== Oryza sativa IRL5 – Plant intracellular Ras-group-related LRR protein 5 ==

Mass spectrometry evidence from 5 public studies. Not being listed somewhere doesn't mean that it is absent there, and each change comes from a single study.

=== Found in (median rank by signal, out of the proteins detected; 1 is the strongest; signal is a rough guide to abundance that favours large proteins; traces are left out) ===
leaf (Oryza sativa with Magnaporthe oryzae) — #1500 of 2300 (1 study)
leaf — #2500 of 5200 (4 studies, 800 to 5000)
shoot (Oryza sativa with Rhizoctonia solani) — #2900 of 4300 (1 study)
seed — #3700 of 6000 (1 study)

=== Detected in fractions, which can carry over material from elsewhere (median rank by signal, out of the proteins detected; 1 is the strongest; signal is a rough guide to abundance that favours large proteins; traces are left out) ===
shoot, extracellular vesicles (Oryza sativa with Rhizoctonia solani) — #270 of 3300 (1 study)
shoot, extracellular vesicles — #340 of 3900 (1 study)